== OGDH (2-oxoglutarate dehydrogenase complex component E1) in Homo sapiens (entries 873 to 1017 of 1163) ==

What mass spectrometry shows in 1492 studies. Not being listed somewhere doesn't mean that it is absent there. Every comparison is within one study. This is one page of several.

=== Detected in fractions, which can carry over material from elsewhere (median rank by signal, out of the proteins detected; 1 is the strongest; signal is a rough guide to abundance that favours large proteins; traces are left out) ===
• melanoma cells, 40S ribosomal subunits; no. 120 of 460 (1 study)
• umbilical vein endothelial cells, mitochondria; no. 300 of 2900 (1 study)
• engineered vascular tissue, ECM-enriched extract (guanidine); no. 500 of 7800 (1 study)
• omentum, extracellular matrix; no. 150 of 730 (1 study)
• brain microvessels, microvessels; no. 230 of 1600 (1 study)
• virions (Human betaherpesvirus 5 with Homo sapiens); no. 310 of 2800 (1 study)
• K562 cells, mitochondria soluble fraction; no. 270 of 2200 (1 study)
• Caco-2 cells, membranes; no. 310 of 2600 (1 study)
• gastric mucus, mucus; no. 190 of 970 (1 study)
• substantia nigra, synaptosomes; no. 200 of 1100 (1 study)
• parietal cortex, extracellular matrix; no. 150 of 590 (1 study)
• kidney organoids, cellular fraction; no. 410 of 4100 (1 study)
• liver, microsomes; no. 400 of 3800 (1 study)
• HEK293T cells, mitochondria; no. 340 of 2800 (3 studies, 330 to 380)
• cerebral cortex, microvessels; no. 510 of 6100 (1 study)
• MDA-MB-231 cells, membranes; no. 430 of 4300 (1 study)
• SK-BR-3 cells, membranes; no. 340 of 2500 (1 study)
• SiHa cells, cytoplasm; no. 320 of 2200 (1 study)
• pancreatic cancer cell lines, nucleus; no. 370 of 2800 (1 study)
• HCT116 cells, nucleus; no. 460 of 4100 (2 studies, 390 to 530)
• brain white matter, myelin; no. 490 of 4600 (1 study)
• retina, lysis buffer extract; no. 480 of 4400 (1 study)
• skin, cellular extract; no. 280 of 1500 (1 study)
• umbilical vein endothelial cells, mitochondria (Homo sapiens with Acinetobacter baumannii); no. 370 of 2600 (1 study)
• MIA PaCa-2 cells, membranes; no. 360 of 2300 (1 study)
• U2OS cells, mitochondrial membranes; no. 450 of 3600 (1 study)
• stomach, ultrafiltrate below 10 kDa; no. 310 of 1700 (1 study)
• engineered vascular tissue, soluble extract; no. 690 of 8100 (1 study)
• kidney organoids, extracellular matrix; no. 460 of 3500 (1 study)
• HAP1 cells, mitochondria; no. 410 of 2700 (1 study)
• dermal fibroblasts, extracellular matrix; no. 300 of 1400 (1 study)
• H1299 cells, nuclear inclusions; no. 460 of 3300 (1 study)
• MOLM-13 cells, mitochondria; no. 370 of 2100 (1 study)
• RPE1 cells, chromatin; no. 560 of 4600 (1 study)
• iPSC-derived cardiac fibroblast matrix, decellularized extracellular matrix; no. 630 of 5700 (1 study)
• PC-3 cells, extracellular vesicles; no. 500 of 3600 (1 study)
• appendix, lysosome-enriched fraction; no. 400 of 2100 (1 study)
• retina, RIPA buffer extract; no. 620 of 4600 (1 study)
• glomerulus, extracellular matrix-enriched fraction; no. 300 of 1100 (1 study)
• brain, extracellular matrix; no. 320 of 1200 (1 study)
• MCF7 cells, nucleus; no. 290 of 980 (1 study)
• fibroblasts, mitochondria-enriched membranes; no. 520 of 3100 (1 study)
• LNCaP cells, extracellular vesicles; no. 590 of 3800 (1 study)
• placenta, extracellular matrix; no. 320 of 1100 (1 study)
• frontal cortex, sarkosyl-insoluble fraction; no. 450 of 2100 (1 study)
• LAPC-4 cells, extracellular vesicles; no. 760 of 5600 (1 study)
• plasma cells, cell surface; no. 610 of 3500 (1 study)
• HCT116 cells, mitochondria; no. 440 of 1900 (2 studies, 76 to 810)
• white matter, extracellular vesicles; no. 610 of 3500 (1 study)
• PNT2 cells, membranes; no. 570 of 3000 (1 study)
• induced pluripotent stem cells, mitochondria-enriched membranes; no. 600 of 3300 (1 study)
• EBV B lymphoblastoid cells, cell surface; no. 540 of 2700 (1 study)
• HEK293F cells, microsomes; no. 620 of 3500 (1 study)
• pancreatic cancer cell lines, cell surface; no. 630 of 3600 (1 study)
• hippocampus, lysis buffer extract; no. 710 of 4300 (1 study)
• K562 cells, lysosomes; no. 660 of 3700 (1 study)
• RPMI 8226 cells, cell surface; no. 600 of 2900 (2 studies, 420 to 780)
• trophectoderm stem cells, nanovesicles; no. 520 of 2100 (1 study)
• BV-173 cells, cell surface; no. 580 of 2500 (1 study)
• fetal cortex cerebroids, insoluble extracellular matrix fraction; no. 580 of 2500 (1 study)
• iPSC-derived motor neurons, synaptosomes; no. 680 of 3300 (1 study)
• MCF-12F cells, mitochondria; no. 540 of 2100 (1 study)
• HEK293 cells, nucleoplasm; no. 720 of 3700 (2 studies, 670 to 770)
• TOM-1 cells, cell surface; no. 570 of 2300 (1 study)
• liver, low-speed pellet; no. 730 of 3600 (1 study)
• RS4;11 cells, cell surface; no. 630 of 2600 (1 study)
• Jurkat cells, nucleus; no. 550 of 1900 (1 study)
• SUP-B15 cells, cell surface; no. 610 of 2300 (1 study)
• HBEC34-KT cells, culture medium; no. 910 of 5000 (1 study)
• K562 cells, lysosomal insoluble fraction; no. 760 of 3600 (1 study)
• Huh7 cells, cytoplasm; no. 970 of 5700 (1 study)
• metastatic melanoma tissue, extracellular vesicles; no. 1000 of 6000 (1 study)
• 16HBE14o- cells, microvesicles; no. 840 of 3800 (1 study)
• foreskin fibroblasts, cytoplasm; no. 1100 of 5900 (1 study)
• DOK cells, migrasomes; no. 670 of 2300 (1 study)
• L363 cells, cell surface; no. 780 of 3000 (1 study)
• K562 cells, NP-40-soluble fraction; no. 1100 of 5400 (1 study)
• HEK293 cells, soluble fraction; no. 980 of 4300 (1 study)
• BEAS-2B cells, cytoplasm; no. 930 of 3800 (1 study)
• SK-N-AS cells, plasma membrane; no. 990 of 4400 (1 study)
• AMO-1 cells, cell surface; no. 940 of 3300 (2 studies, 920 to 950)
• NCCIT cells, membranes; no. 980 of 3400 (1 study)
• foreskin fibroblasts, nucleus; no. 1100 of 4500 (1 study)
• MDA-MB-231 cells, nucleus; no. 1200 of 4600 (1 study)
• neuroblastoma xenograft, plasma membrane; no. 1300 of 4300 (1 study)
• naive pluripotent stem cells, chromatin; no. 1600 of 5600 (1 study)
• IMR-90 cells, soluble fraction; no. 1900 of 7100 (1 study)

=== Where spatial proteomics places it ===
• mitochondrion; U2OS cells, Flp-In 293 cells, MRC-5 cells, fibroblasts, HFFF2 cells, liver, HEK293 cells, SGBS adipocytes, THP-1 cells, iPSC-CMs, CFBE41o- cells, A549 cells

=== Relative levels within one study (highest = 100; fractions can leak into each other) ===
• biliary tract cancer cell lines 100, upper aerodigestive tract cancer cell lines 69, central nervous system cancer cell lines 64, esophagus cancer cell lines 53, down to haematopoietic and lymphoid cancer cell lines 29
• SK-BR-3 cells 100, BT-549 cells 67, HCC1937 cells 65, MCF7 cells 64, down to HCC1569 cells 44
• HT-29 cells 100, induced pluripotent stem cells 73, RKO cells 56
• SUP-B15 cells cell surface 100, RS4;11 cells cell surface 85, EBV B lymphoblastoid cells cell surface 85, BV-173 cells cell surface 84, down to BEL-1 cells cell surface 10
• THP-1 cells 100, ML-2 cells 98, MM6 cells 95, Mono-Mac-6 cells 90, down to RS4;11 cells 36
• SK-MEL-3 cells 100, SK-MEL-1 cells 66, RPMI-7951 cells 58, A375 cells 52, down to SH-4 cells 43
• Kasumi-10 cells 100, TALL-104 cells 95, TANOUE cells 87, COG-LL-356h cells 83, down to A3 cells 36
• SU.86.86 cells 100, KYSE-270 cells 53, TT cells 50, COR-L24 cells 26
• AsPC-1 cells 100, Hs 766T cells 73, PL45 cells 21, MIA PaCa-2 cells 14
• NUGC cells 100, MKN cells 60, HFE cells 39
• HUVEC 100, iPSC-derived endothelial cells 74, induced pluripotent stem cells 41
• fractions of trophectoderm stem cells: nanovesicles 100, whole 45, extracellular vesicles 9
• CAL-33 cells 100, SK-N-AS cells 56, Jurkat cells 32, HEK293T cells 25
• SNU-387 cells 100, SNU-182 cells 91, HuH-1 cells 74, PH5CH hepatocytes 61, down to Huh7 cells 23
• NCI-H1975 cells 100, MCF7 cells 96, K562 cells 84, A431 cells 84, down to SK-MEL-147 cells 39
• AsPC-1 cells 100, PANC-1 cells 96, MIA PaCa-2 cells 87, HPAC cells 80, down to Panc 10.05 cells 51
• LNCaP cells 100, HepG2 cells 43, A549 cells 43, RKO cells 31, down to HEK293 cells 9
• SNU-387 cells 100, SNU-182 cells 92, HuH-1 cells 75, PH5CH cells 61, down to Huh7 cells 23
• NCI-H1437 cells culture medium 100, NCI-H1975 cells culture medium 59, NCI-H23 cells culture medium 31
• CaOV3 cells 100, JHOC-5 cells 90, NIH:OVCAR-3 cells 61, OVSAHO cells 50, down to A2780 cells 38
• bone marrow reticulocytes 100
• NOMO-1 cells 100, K562 cells 42, MOLM-16 cells 41
• MCF10A cells 100, MDA-MB-231 cells 39, BT-549 cells 33
• fractions of HEK293T cells: whole 100, REEP5-positive ER membrane vesicles 76, microsomes 53
• fractions of HEK293T cells: whole 100, microsomes 39, SEC61b-positive ER membrane vesicles 37
• fractions of MDA-MB-231 cells: motile vesicles 100, blebbisomes 49, large extracellular vesicles 36, small extracellular vesicles 2

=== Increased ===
• osteogenic induction for 14 days vs growth medium (day 0), mock control cells, in human ASC/TERT1 adipose-derived mesenchymal stem cells carrying an empty vector: 2.5x (n=3)
• osteogenic induction for 14 days vs growth medium (day 0), control shRNA cells, in human ASC/TERT1 adipose-derived mesenchymal stem cells carrying a control shRNA vector: 2.3x (n=3)
• ARDS vs healthy control, in sorted CD14++CD16- classical blood monocytes of adults: 2x (n=4)
• adipogenic differentiation (14 days) vs undifferentiated, in human bone marrow-derived mesenchymal stromal cells expanded in culture: 1.7x (n=5)
• cortical organoids (IDMA medium) vs undifferentiated iPSCs, in 10-week cortical organoids differentiated from human induced pluripotent stem cells vs human induced pluripotent stem cells (UCLiOO017-A-1 line): 2.7x (n=3)
• cortical organoids (BrainPhys medium) vs undifferentiated iPSCs, in 10-week cortical organoids differentiated from human induced pluripotent stem cells vs human induced pluripotent stem cells (UCLiOO017-A-1 line): 3.4x (n=3)
• STM METTL3 inhibitor vs DMSO, in cultured human cells: 1.4x (n=4)
• 120 days of differentiation vs undifferentiated stem cells, in human neocortex-derived neuroepithelial stem cell cultures: 1.6x (n=2)
• rosiglitazone vs solvent control, in adipocytes differentiated in culture from stromal vascular fraction cells of human subcutaneous adipose tissue: 4.2x (n=7)
• 3D bioreactor vs 2D plate culture, exomeres, in conditioned medium of human DiFi colorectal cancer cells: quantified only in Exomere 3D (n=3)
• orthochromatic stage vs polychromatophilic stage, in FACS-sorted erythroid cells from in vitro differentiation of human CD34+ hematopoietic stem and progenitor cells: 1.6x (n=4)
• gefitinib-resistant HCC827/GR vs parental HCC827, in human HCC827 lung adenocarcinoma cells: 1.6x (n=3)
• CSC-enriched spheroids in serum-free 3D culture vs adherent parental cells in serum-containing medium, in human HCT116 colorectal cancer cells: 2.3x (n=3)
• hypoxia (1% O2, 1 week) vs normoxia (21% O2), in human HEK293 wild-type cells: 1.8x (n=3)
• chronic heat stress 39 °C for 4 days vs 37 °C, wild type, in human HEK293T cells: 1.6x (n=3)
• 15 µM BI8626 (24 h) vs DMSO vehicle, in human HEK293T cells: 1.5x (n=4)
• day 12 of HC3X differentiation vs day 0 undifferentiated, in human induced pluripotent stem cells undergoing hepatogenic differentiation: 1.7x (n=4)
• day 20 of HC3X differentiation vs day 0 undifferentiated, in human induced pluripotent stem cells undergoing hepatogenic differentiation: 2.7x (n=4)
• HCMV infection (72 h) vs mock, in wild-type cells, in human HFF-1 foreskin fibroblasts: 2x (n=4)
• HCMV infection (72 h) vs mock, in ZAP knockout cells, in human HFF-1 foreskin fibroblasts: 1.6x (n=4)
• venetoclax-azacitidine resistant subline vs parental, in human HL-60 acute myeloid leukemia cells: 1.8x (n=4)
• Torin2 (24 h) vs DMSO, in human HMC3 microglial cells: 1.5x (n=3)
• PHD2 and GSTP1 double knockout vs control, in human HT29 colorectal cancer cells: 1.7x (n=3)
• MERS-CoV infection (24 h) vs mock, in human Huh7 hepatoma cells: 1.3x (n=3)
• day 7 vs day 0 of differentiation, in human imBMEP-A immortalized bone marrow erythroid progenitor cells: 2.1x (n=8)
• replicative senescent vs proliferative, in NP-40-insoluble fraction of human IMR90 lung fibroblasts: 1.9x (n=4)
• replicative senescent vs proliferative, both ATP-supplemented, in NP-40-insoluble fraction of human IMR90 lung fibroblasts: 2x (n=4)
• induced hepatocytes vs iPSCs, both control, in induced hepatocytes differentiated from human iPSCs in culture vs human induced pluripotent stem cells: 1.6x (n=5)
• Ngn2-induced neurons (18 days) vs hiPSCs, in human hiPSC-derived Ngn2-induced neurons vs human hiPSCs: 2.1x (n=2)
• day 1 vs day 0 of neuronal differentiation, in H9 human embryonic stem cells differentiating into induced neurons by NGN2 induction: 1.5x (n=2)
• day 2 vs day 0 of neuronal differentiation, in H9 human embryonic stem cells differentiating into induced neurons by NGN2 induction: 1.7x (n=2)